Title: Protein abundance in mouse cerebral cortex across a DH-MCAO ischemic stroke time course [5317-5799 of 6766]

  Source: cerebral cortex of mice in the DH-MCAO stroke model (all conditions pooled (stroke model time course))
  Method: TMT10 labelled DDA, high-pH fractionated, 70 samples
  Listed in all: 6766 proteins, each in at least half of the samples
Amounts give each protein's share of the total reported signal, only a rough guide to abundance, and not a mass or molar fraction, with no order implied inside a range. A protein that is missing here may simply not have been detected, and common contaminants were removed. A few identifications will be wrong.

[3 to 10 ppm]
Phospholipid-transporting ATPase ABCA1 (Abca1); ATP-binding cassette sub-family D member 2 (Abcd2); Broad substrate specificity ATP-binding cassette transporter ABCG2 (Abcg2); Alpha/beta hydrolase domain-containing protein 17B (Abhd17b); Disintegrin and metalloproteinase domain-containing protein 10 (Adam10); Pituitary adenylate cyclase-activating polypeptide type I receptor (Adcyap1r1); Adhesion G protein-coupled receptor B3 (Adgrb3); Adhesion G-protein coupled receptor G1 (Adgrg1).
Cytosolic carboxypeptidase 1 (Agtpbp1); Aldo-keto reductase family 1 member C18 (Akr1c18); Aldehyde dehydrogenase, dimeric NADP-preferring (Aldh3a1); Ankyrin repeat domain-containing protein 34B (Ankrd34b); Ankyrin repeat domain-containing protein 45 (Ankrd45); Ankyrin repeat domain-containing protein 46 (Ankrd46); Ankyrin repeat and SAM domain-containing protein 1A (Anks1a); Aprataxin and PNK-like factor (Aplf).
Arf-GAP with Rho-GAP domain, ANK repeat and PH domain-containing protein 1 (Arap1); Rho GTPase-activating protein 31 (Arhgap31); Rho GTPase-activating protein 33 (Arhgap33); Rho guanine nucleotide exchange factor 18 (Arhgef18); Rho guanine nucleotide exchange factor 6 (Arhgef6); ADP-ribosylation factor-like protein 6-interacting protein 4 (Arl6ip4); Splicing regulator ARVCF (Arvcf); Neutral ceramidase (Asah2).
Ankyrin repeat and SOCS box protein 6 (Asb6); Activating signal cointegrator 1 complex subunit 3 (Ascc3); Activating transcription factor 7-interacting protein 1 (Atf7ip); Cysteine protease ATG4C (Atg4c); Atos homolog protein A (Atosa); Ataxin-1-like (Atxn1l); Beta-1,4-glucuronyltransferase 1 (B4gat1); Brain and acute leukemia cytoplasmic protein (Baalc).
BPTF-associated chromatin complex component 1 (Bacc1); BAG family molecular chaperone regulator 2 (Bag2); BBSome complex member BBS4 (Bbs4); BCL11 transcription factor A (Bcl11a); Dehydrogenase/reductase SDR family member 6 (Bdh2); Bridge-like lipid transfer protein family member 1 (Bltp1); BCL2/adenovirus E1B 19 kDa protein-interacting protein 2 (Bnip2); Ribosome biogenesis protein BOP1 (Bop1).
Bone marrow stromal antigen 2 (Bst2); BTB/POZ domain-containing protein 1 (Btbd1); Biotinidase (Btd); C4b-binding protein (C4bpa); Carbonic anhydrase 13 (Ca13); Carbonic anhydrase 14 (Ca14); Voltage-dependent L-type calcium channel subunit alpha-1C (Cacna1c); Voltage-dependent calcium channel gamma-2 subunit (Cacng2).
Calmodulin-lysine N-methyltransferase (Camkmt); Carnosine N-methyltransferase (Carnmt1); Protein CASC3 (Casc3); Caspase-6 (Casp6); Caveolae-associated protein 2 (Cavin2); Cerebellin-1 (Cbln1); Chromobox protein homolog 6 (Cbx6); Coiled-coil domain-containing protein 134 (Ccdc134).
Coiled-coil domain-containing protein 88B (Ccdc88b); Coiled-coil domain-containing protein 97 (Ccdc97); CCN family member 2 (Ccn2); Cyclin-K (Ccnk); Monocyte differentiation antigen CD14 (Cd14); Cytidine and dCMP deaminase domain-containing protein 1 (Cdadc1); Cell division cycle protein 27 homolog (Cdc27); Pre-mRNA-processing factor 17 (Cdc40).
Cyclin-dependent kinase 19 (Cdk19); Cyclin-dependent kinase 4 inhibitor C (Cdkn2c); CUGBP Elav-like family member 3 (Celf3); Cilia- and flagella-associated protein 298 (Cfap298); Cilia- and flagella-associated protein 74 (Cfap74); CGG triplet repeat-binding protein 1 (Cggbp1); Small ribosomal subunit protein mS37 (Chchd1); Coiled-coil-helix-coiled-coil-helix domain-containing protein 5 (Chchd5).
Cytosolic iron-sulfur assembly component 2A (Ciao2a); CBY1-interacting BAR domain-containing protein 1 (Cibar1); H(+)/Cl(-) exchange transporter 7 (Clcn7); CKLF-like MARVEL transmembrane domain-containing protein 5 (Cmtm5); Metal transporter CNNM1 (Cnnm1); Cytochrome c oxidase assembly factor 4 homolog, mitochondrial (COA4); Cochlin (Coch); Ubiquinone biosynthesis protein COQ4 homolog, mitochondrial (Coq4).
Death domain-containing protein CRADD (Cradd); Corticotropin-releasing factor-binding protein (Crhbp); Crooked neck-like protein 1 (Crnkl1); Casein kinase I isoform gamma-1 (Csnk1g1); Cytoplasmic tRNA 2-thiolation protein 1 (Ctu1); Cytoplasmic tRNA 2-thiolation protein 2 (Ctu2); NADPH oxidase 2 (Cybb); Leydig cell tumor 10 kDa protein homolog (D8Ertd738e).
Dapper homolog 3 (Dact3); Diacylglycerol lipase-beta (Daglb); Death-associated protein kinase 3 (Dapk3); Decorin (Dcn); dCTP pyrophosphatase 1 (Dctpp1); DCN1-like protein 5 (Dcun1d5); DDRGK domain-containing protein 1 (Ddrgk1); ATP-dependent RNA helicase DDX39A (Ddx39a).
Probable ATP-dependent RNA helicase DDX41 (Ddx41); Derlin-1 (Derl1); Protein kintoun (Dnaaf2); DnaJ homolog subfamily B member 12 (Dnajb12); DnaJ homolog subfamily B member 14 (Dnajb14); DnaJ homolog subfamily C member 12 (Dnajc12); DnaJ homolog subfamily C member 27 (Dnajc27); Dynein axonemal light chain 4 (Dnal4).
5-hydroxymethyl-dUMP N-hydrolase (Dnph1); Protein DOP1B (Dop1b); Protein DPCD (Dpcd); Protein C-mannosyl-transferase DPY19L1 (Dpy19l1); Dystrobrevin beta (Dtnb); Dysbindin (Dtnbp1); Segment polarity protein dishevelled homolog DVL-3 (Dvl3); Cytoplasmic dynein 2 intermediate chain 2 (Dync2i2).
ER degradation-enhancing alpha-mannosidase-like protein 3 (Edem3); EGF-like repeat and discoidin I-like domain-containing protein 3 (Edil3); Ephrin-A5 (Efna5); Eukaryotic translation initiation factor 2D (Eif2d); Eukaryotic translation initiation factor 4E transporter (Eif4enif1); Eukaryotic translation initiation factor 5A-2 (Eif5a2); Endosome/lysosome-associated apoptosis and autophagy regulator 1 (Elapor1); ER membrane protein complex subunit 10 (Emc10).
ER membrane protein complex subunit 6 (Emc6); Echinoderm microtubule-associated protein-like 3 (Eml3); Echinoderm microtubule-associated protein-like 5 (Eml5); E1A-binding protein p400 (Ep400); Ectopic P granules protein 5 homolog (Epg5); Endoplasmic reticulum-Golgi intermediate compartment protein 3 (Ergic3); Exocyst complex component 6 (Exoc6); Exosome complex component 10 (Exosc10).
Coagulation factor VIII (F8); Protein FAM107B (Fam107b); Protein FAM81A (Fam81a); FAST kinase domain-containing protein 2, mitochondrial (Fastkd2); F-box/LRR-repeat protein 17 (Fbxl17); F-box only protein 21 (Fbxo21); F-box/WD repeat-containing protein 2 (Fbxw2); Protein fem-1 homolog B (Fem1b).
FYVE, RhoGEF and PH domain-containing protein 2 (Fgd2); FH1/FH2 domain-containing protein 3 (Fhod3); Peptidyl-prolyl cis-trans isomerase FKBP10 (Fkbp10); Leucine-rich repeat transmembrane protein FLRT2 (Flrt2); Folliculin-interacting protein 1 (Fnip1); Glutamate carboxypeptidase 2 (Folh1); Secreted frizzled-related protein 3 (Frzb); FYVE and coiled-coil domain-containing protein 1 (Fyco1).
Glucose-6-phosphatase 3 (G6pc3); GRB2-associated-binding protein 2 (Gab2); GAS2-like protein 1 (Gas2l1); Grancalcin (Gca); Ganglioside-induced differentiation-associated protein 2 (Gdap2); Glutathione hydrolase 1 proenzyme (Ggt1); Glucose-induced degradation protein 4 homolog (Gid4); Golgi-associated plant pathogenesis-related protein 1 (Glipr2).
Glycosylated lysosomal membrane protein (Glmp); Glutaminase liver isoform, mitochondrial (Gls2); Glycerate kinase (Glyctk); Guanine nucleotide-binding protein-like 3-like protein (Gnl3l); N-acetylglucosamine-1-phosphotransferase subunit gamma (Gnptg); RAB6-interacting golgin (Gorab); G patch domain-containing protein 8 (Gpatch8); G-protein coupled receptor-associated sorting protein 1 (Gprasp1).
Glutathione peroxidase 7 (Gpx7); Glutamate receptor 4 (Gria4); Glutamate receptor ionotropic, kainate 2 (Grik2); Glutamate receptor ionotropic, kainate 3 (Grik3); Metabotropic glutamate receptor 8 (Grm8); Gasdermin-D (Gsdmd); General transcription factor 3C polypeptide 2 (Gtf3c2); Histone H1.1 (H1-1).
H-2 class I histocompatibility antigen, K-B alpha chain (H2-K1); Tyrosine-protein kinase HCK (Hck); Histone deacetylase 8 (Hdac8); Protein HGH1 homolog (Hgh1); Hypoxia-inducible factor 1-alpha inhibitor (Hif1an); HIRA-interacting protein 3 (Hirip3); Signal peptide peptidase (Hm13); High mobility group nucleosome-binding domain-containing protein 3 (Hmgn3).
Heparan-sulfate 6-O-sulfotransferase 3 (Hs6st3); Protein HTATIP2 (Htatip2); Intercellular adhesion molecule 1 (Icam1); Immediate early response 3-interacting protein 1 (Ier3ip1); Interferon-activable protein 205-A (Ifi205a); Intraflagellar transport protein 74 homolog (Ift74); Intraflagellar transport protein 81 homolog (Ift81); Insulin-like growth factor-binding protein 2 (Igfbp2).
Insulin-like growth factor-binding protein 6 (Igfbp6); Pro-interleukin-16 (Il16); Interleukin-18 receptor 1 (Il18r1/Atg2b); Protein ILRUN (Ilrun); Inositol monophosphatase 2 (Impa2); Inositol polyphosphate 5-phosphatase K (Inpp5k); Importin-11 (Ipo11); Interferon regulatory factor 3 (Irf3).
Insulin receptor substrate 2 (Irs2); Inositol 1,4,5-trisphosphate-gated calcium channel ITPR3 (Itpr3); Janus kinase and microtubule-interacting protein 3 (Jakmip3); Transcription factor JunD (Jund); Histone acetyltransferase KAT6A (Kat6a); Potassium voltage-gated channel subfamily A member 3 (Kcna3); Voltage-gated potassium channel subunit beta-1 (Kcnab1); Voltage-gated potassium channel KCNC1 (Kcnc1).
BTB/POZ domain-containing protein KCTD3 (Kctd3); Kinesin-like protein KIFC2 (Kifc2); Kelch domain-containing protein 2 (Klhdc2); Kelch-like protein 11 (Klhl11); Kelch-like protein 9 (Klhl9); Histone-lysine N-methyltransferase 2B (Kmt2b); KxDL motif-containing protein 1 (Kxd1); EKC/KEOPS complex subunit Lage3 (Lage3).
Laminin subunit alpha-2 (Lama2); Laminin subunit beta-2 (Lamb2); Phosphatidylcholine-sterol acyltransferase (Lcat); LIM domain-binding protein 2 (Ldb2); Hormone-sensitive lipase (Lipe); VIP36-like protein (Lman2l); LIM domain only protein 3 (Lmo3/Lmo1); Lon protease homolog 2, peroxisomal (Lonp2).
Leupaxin (Lpxn); Leucine-rich repeat and fibronectin type III domain-containing protein 1 (Lrfn1); Leucine-rich repeat-containing protein 27 (Lrrc27); Volume-regulated anion channel subunit LRRC8C (Lrrc8c); Leucine rich adaptor protein 1 (Lurap1); Leucine rich adaptor protein 1-like (Lurap1l); Cell growth-regulating nucleolar protein (Lyar); Microtubule-associated serine/threonine-protein kinase 4 (Mast4).
DNA replication licensing factor MCM4 (Mcm4); DNA replication licensing factor MCM6 (Mcm6); MTOR-associated protein MEAK7 (Meak7); Mediator of RNA polymerase II transcription subunit 1 (Med1); Mediator of RNA polymerase II transcription subunit 15 (Med15); Mediator of RNA polymerase II transcription subunit 22 (Med22); Mediator of RNA polymerase II transcription subunit 28 (Med28); Mediator of RNA polymerase II transcription subunit 8 (Med8).
Multiple epidermal growth factor-like domains protein 10 (Megf10); Homeobox protein Meis1 (Meis1/Meis2); tRNA (guanine-N(7)-)-methyltransferase (Mettl1); Major facilitator superfamily domain-containing protein 6 (Mfsd6); Ubiquitin carboxyl-terminal hydrolase MINDY-3 (Mindy3); E3 ubiquitin-protein ligase makorin-1 (Mkrn1); E3 ubiquitin-protein ligase makorin-2 (Mkrn2); Matrix metalloproteinase-17 (Mmp17).
Double-strand break repair protein MRE11 (Mre11); MORF4 family-associated protein 1 (Mrfap1); Large ribosomal subunit protein bL20m (Mrpl20); Large ribosomal subunit protein bL33m (Mrpl33); Myocardin-related transcription factor A (Mrtfa); mRNA turnover protein 4 homolog (Mrto4); Male-specific lethal 1 homolog (Msl1); NADH-ubiquinone oxidoreductase chain 3 (mt-Nd3).
Cytochrome c oxidase subunit 1 (Mtco1); Translation initiation factor IF-3, mitochondrial (Mtif3); Myotubularin (Mtm1); Peptide chain release factor 1-like, mitochondrial (Mtrf1l); Major urinary protein 3 (Mup3); Myb-binding protein 1A (Mybbp1a); Unconventional myosin-Ig (Myo1g); Myoferlin (Myof).
NEDD4-binding protein 1 (N4bp1); NAD kinase (Nadk); H/ACA ribonucleoprotein complex non-core subunit NAF1 (Naf1); Neuron navigator 3 (Nav3); Nuclear cap-binding protein subunit 3 (Ncbp3); Nuclear receptor coactivator 1 (Ncoa1); Nicastrin (Ncstn); Necdin (Ndn).
Negative elongation factor E (Nelfe); Protein kinase C-binding protein NELL1 (Nell1); Sialidase-1 (Neu1); Neuralized-like protein 4 (Neurl4); Merlin (Nf2); Transcriptional repressor NF-X1 (Nfx1); NHS-like protein 2 (Nhsl2); NIPA-like protein 3 (Nipal3).
Nipped-B-like protein (Nipbl); NF-kappa-B-activating protein (Nkap); NF-kappa-B inhibitor-interacting Ras-like protein 2 (Nkiras2); Notchless protein homolog 1 (Nle1); Neuroligin-1 (Nlgn1); 60S ribosomal export protein NMD3 (Nmd3); N-myc-interactor (Nmi); Nicotinamide/nicotinic acid mononucleotide adenylyltransferase 3 (Nmnat3).
H/ACA ribonucleoprotein complex subunit 3 (Nop10); COUP transcription factor 1 (Nr2f1); Nuclear receptor-binding factor 2 (Nrbf2); tRNA (cytosine(72)-C(5))-methyltransferase NSUN6 (Nsun6); 5'-nucleotidase (Nt5e); Nucleotide triphosphate diphosphatase NUDT15 (Nudt15); m7GpppN-mRNA hydrolase NUDT17 (Nudt17); Peroxisomal coenzyme A diphosphatase NUDT7 (Nudt7).
Nucleoporin NUP188 (Nup188); Neurexophilin-1 (Nxph1/Nxph2); Protein odr-4 homolog (Odr4); Noelin-3 (Olfm3); Oxysterol-binding protein-related protein 11 (Osbpl11); Osteopetrosis-associated transmembrane protein 1 (Ostm1); Ig kappa chain V-II region 26-10 (P01631); Transmembrane prolyl 4-hydroxylase (P4htm).
Pantothenate kinase 3 (Pank3); Poly(A) polymerase alpha (Papola); Pericentriolar material 1 protein (Pcm1); Procollagen C-endopeptidase enhancer 1 (Pcolce); Programmed cell death protein 2 (Pdcd2); Myomegalin (Pde4dip); PDZ and LIM domain protein 7 (Pdlim7); Proenkephalin-B (Pdyn).
Phosphatase and actin regulator 4 (Phactr4); Polyhomeotic-like protein 3 (Phc3); Phosphorylase b kinase regulatory subunit alpha, liver isoform (Phka2); PH domain leucine-rich repeat-containing protein phosphatase 1 (Phlpp1); E3 SUMO-protein ligase PIAS2 (Pias2); GPI-anchor transamidase (Pigk); GPI-anchor transamidase component PIGS (Pigs); 1-phosphatidylinositol 4,5-bisphosphate phosphodiesterase delta-4 (Plcd4).
Pleckstrin homology domain-containing family B member 2 (Plekhb2); Pleckstrin homology domain-containing family M member 2 (Plekhm2); Phospholipid phosphatase-related protein type 3 (Plppr3); Plexin-C1 (Plxnc1); Pro-MCH (Pmch); Calcium/calmodulin-dependent protein kinase type 1B (Pnck); Podocalyxin-like protein 2 (Podxl2); DNA polymerase delta subunit 2 (Pold2).
DNA polymerase delta subunit 3 (Pold3); Ribonuclease P protein subunit p20 (Pop7); Inositol hexakisphosphate and diphosphoinositol-pentakisphosphate kinase 2 (Ppip5k2); Protein phosphatase 1 regulatory subunit 14B (Ppp1r14b); Protein phosphatase 1 regulatory subunit 16A (Ppp1r16a); Protein phosphatase 1 regulatory subunit 3F (Ppp1r3f); Prolargin (Prelp); Protein arginine N-methyltransferase 9 (Prmt9).
Peripherin (Prph); Proline-serine-threonine phosphatase-interacting protein 1 (Pstpip1/Spata31g1); Prostaglandin G/H synthase 1 (Ptgs1); Inactive tyrosine-protein kinase 7 (Ptk7); Phosphatidylglycerophosphatase and protein-tyrosine phosphatase 1 (Ptpmt1); Tyrosine-protein phosphatase non-receptor type 3 (Ptpn3); Tyrosine-protein phosphatase non-receptor type 4 (Ptpn4); Receptor-type tyrosine-protein phosphatase epsilon (Ptpre).
Pseudouridylate synthase 1 homolog (Pus1); PX domain-containing protein kinase-like protein (Pxk); Glutaredoxin-like protein C5orf63 homolog (Q9CWB7); Uncharacterized protein C11orf98 homolog (Q9D937); Queuine tRNA-ribosyltransferase accessory subunit 2 (Qtrt2); R3H and coiled-coil domain-containing protein 1 (R3hcc1); Ras-related C3 botulinum toxin substrate 2 (Rac2); Ran guanine nucleotide release factor (Rangrf).
Ras-related protein Rap-2c (Rap2c); RAS guanyl-releasing protein 1 (Rasgrp1); RAS guanyl-releasing protein 2 (Rasgrp2); Ras association domain-containing protein 2 (Rassf2); Probable RNA-binding protein 19 (Rbm19); RNA-binding protein 33 (Rbm33); RNA-binding motif, single-stranded-interacting protein 1 (Rbms1); RCC1 and BTB domain-containing protein 2 (Rcbtb2).
RELT-like protein 2 (Rell2); Reelin (Reln); Repulsive guidance molecule A (Rgma); Regulator of G-protein signaling 8 (Rgs8); Mitochondrial Rho GTPase 2 (Rhot2); Chaperone Ric-8B (Ric8b); Rapamycin-insensitive companion of mTOR (Rictor); Serine/threonine-protein kinase RIO3 (Riok3).
Ribonuclease H2 subunit A (Rnaseh2a); RING finger protein 11 (Rnf11); E3 ubiquitin-protein ligase RNF146 (Rnf146); Roundabout homolog 1 (Robo1); X-linked retinitis pigmentosa GTPase regulator (Rpgr); Ribonuclease P protein subunit p40 (Rpp40); Ras-related GTP-binding protein B (Rragb); Ribosomal RNA processing protein 1 homolog A (Rrp1).
Ribosomal L1 domain-containing protein 1 (Rsl1d1); Reticulon-4 receptor-like 1 (Rtn4rl1); Histone deacetylase complex subunit SAP130 (Sap130); SAM and SH3 domain-containing protein 3 (Sash3); Sodium channel regulatory subunit beta-3 (Scn3b); Syndecan-3 (Sdc3); Succinate dehydrogenase assembly factor 3, mitochondrial (Sdhaf3); Signal peptidase complex catalytic subunit SEC11A (Sec11a).
SEC14-like protein 1 (Sec14l1); P-selectin glycoprotein ligand 1 (Selplg); Sentrin-specific protease 8 (Senp8); Small EDRK-rich factor 2 (Serf2); Serine hydrolase-like protein (Serhl); Serine incorporator 1 (Serinc1); Splicing factor, suppressor of white-apricot homolog (Sfswap); SH3 domain-binding protein 5-like (Sh3bp5l).
SH3 and PX domain-containing protein 2A (Sh3pxd2a); E3 ubiquitin-protein ligase SH3RF1 (Sh3rf1); SID1 transmembrane family member 1 (Sidt1); Paired amphipathic helix protein Sin3b (Sin3b); Signal-induced proliferation-associated protein 1 (Sipa1); Na(+)/citrate cotransporter (Slc13a5); Urea transporter 1 (Slc14a1); Sodium-dependent phosphate transporter 2 (Slc20a2).
Mitochondrial dicarboxylate carrier (Slc25a10); Mitochondrial thiamine pyrophosphate carrier (Slc25a19); Solute carrier family 25 member 35 (Slc25a35); Long-chain fatty acid transport protein 2 (Slc27a2); Sodium bicarbonate cotransporter 3 (Slc4a7); Sodium-dependent dopamine transporter (Slc6a3); Sodium- and chloride-dependent glycine transporter 1 (Slc6a9); Mothers against decapentaplegic homolog 2 (Smad2).
SWI/SNF-related matrix-associated actin-dependent regulator of chromatin subfamily A-like protein 1 (Smarcal1); SWI/SNF-related matrix-associated actin-dependent regulator of chromatin subfamily D member 3 (Smarcd3); Serine/threonine-protein kinase SMG1 (Smg1); Sine oculis-binding protein homolog (Sobp); Vinexin (Sorbs3); Son of sevenless homolog 2 (Sos2); Spermatogenesis-associated serine-rich protein 2 (Spats2); Cytospin-A (Specc1l).
Testican-3 (Spock3); Spectrin alpha chain, erythrocytic 1 (Spta1); SLIT-ROBO Rho GTPase-activating protein 1 (Srgap1); Signal recognition particle receptor subunit beta (Srprb); Serine/arginine repetitive matrix protein 3 (Srrm3); Protein phosphatase Slingshot homolog 2 (Ssh2); Serine/threonine-protein kinase 10 (Stk10); Serine/threonine-protein kinase 26 (Stk26).
Stomatin (Stom); Sin3 histone deacetylase corepressor complex component SDS3 (Suds3); Succinyl-CoA:glutarate CoA-transferase (Sugct); Inactive C-alpha-formylglycine-generating enzyme 2 (Sumf2); Synaptojanin-2 (Synj2); Synaptotagmin-13 (Syt13); Synaptotagmin-6 (Syt6); Protein TANC1 (Tanc1).
Transmembrane anterior posterior transformation protein 1 (Tapt1); TBC1 domain family member 4 (Tbc1d4); Serine/threonine-protein kinase TBK1 (Tbk1); TATA box-binding protein-like 1 (Tbpl1); Transcription factor 20 (Tcf20); Tyrosyl-DNA phosphodiesterase 1 (Tdp1); Tudor domain-containing protein 7 (Tdrd7); CST complex subunit TEN1 (Ten1).
Alpha-globin transcription factor CP2 (Tfcp2); Transcription factor E3 (Tfe3); Mitochondrial import inner membrane translocase subunit Tim22 (Timm22); Transducin-like enhancer protein 3 (Tle3); Serine/threonine-protein kinase tousled-like 1 (Tlk1); Transmembrane emp24 domain-containing protein 5 (Tmed5); Transmembrane protein 14C (Tmem14c); Transmembrane protein 245 (Tmem245).
Transmembrane and ubiquitin-like domain-containing protein 1 (Tmub1); Tumor necrosis factor alpha-induced protein 8-like protein 3 (Tnfaip8l3); Torsin-1A (Tor1a); Torsin-1A-interacting protein 1 (Tor1aip1); EKC/KEOPS complex subunit Tp53rkb (Tp53rkb); Tryptophan 5-hydroxylase 2 (Tph2); TNF receptor-associated factor 6 (Traf6); Trafficking kinesin-binding protein 1 (Trak1).
Tripartite motif-containing protein 44 (Trim44); E3 ubiquitin-protein ligase TRIM65 (Trim65); Transformation/transcription domain-associated protein (Trrap); tRNA-splicing endonuclease subunit Sen34 (Tsen34); Pre-rRNA-processing protein TSR1 homolog (Tsr1); Polyglutamylase complex subunit TTLL1 (Ttll1); Tubby-related protein 3 (Tulp3); Speckle targeted PIP5K1A-regulated poly(A) polymerase (Tut1).
Gamma-taxilin (Txlng); Ubiquitin/ISG15-conjugating enzyme E2 L6 (Ube2l6); Ubiquitin domain-containing protein 2 (Ubtd2); UBX domain-containing protein 2A (Ubxn2a); UBX domain-containing protein 4 (Ubxn4); Ufm1-specific protease 1 (Ufsp1); 2-hydroxyacylsphingosine 1-beta-galactosyltransferase (Ugt8); von Hippel-Lindau disease tumor suppressor (Vhl).
Vacuole membrane protein 1 (Vmp1); V-set and transmembrane domain-containing protein 2-like protein (Vstm2l); GATOR2 complex protein WDR59 (Wdr59); WD repeat-containing protein 81 (Wdr81); WD and tetratricopeptide repeats protein 1 (Wdtc1); NEDD4-like E3 ubiquitin-protein ligase WWP1 (Wwp1); Transcriptional coactivator YAP1 (Yap1); Y-box-binding protein 3 (Ybx3).
Tyrosine-protein kinase Yes (Yes1); Protein YIPF5 (Yipf5); Zinc finger and BTB domain-containing protein 7A (Zbtb7a); Zinc finger CCCH-type antiviral protein 1 (Zc3hav1); Zinc finger CCHC-type and RNA-binding motif-containing protein 1 (Zcrb1); Zinc finger protein-like 1 (Zfpl1); Protein ZNF365 (Znf365); Zinc finger protein 771 (Znf771).
Zinc finger protein 787 (Znf787); Zinc-regulated GTPase metalloprotein activator 1 (Zng1); Centromere/kinetochore protein zw10 homolog (Zw10).